# Candida albicans VAC8 (Vacuolar protein 8)

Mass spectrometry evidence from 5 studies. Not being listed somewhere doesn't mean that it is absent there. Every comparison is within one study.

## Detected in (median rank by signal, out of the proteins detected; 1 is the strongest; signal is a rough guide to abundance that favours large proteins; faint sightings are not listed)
- cultured cells  #1200 of 3600 (3 studies, 610 to 1300)
- bone marrow-derived macrophages (Mus musculus with Candida albicans)  #2600 of 9300 (1 study)

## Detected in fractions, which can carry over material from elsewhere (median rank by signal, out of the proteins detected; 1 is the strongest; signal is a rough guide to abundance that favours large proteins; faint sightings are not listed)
- cultured cells, mitochondria  #240 of 2000 (1 study)

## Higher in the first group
- Lee medium vs YNB minimal medium, in Candida albicans SC5314 cells: 2x (n=4)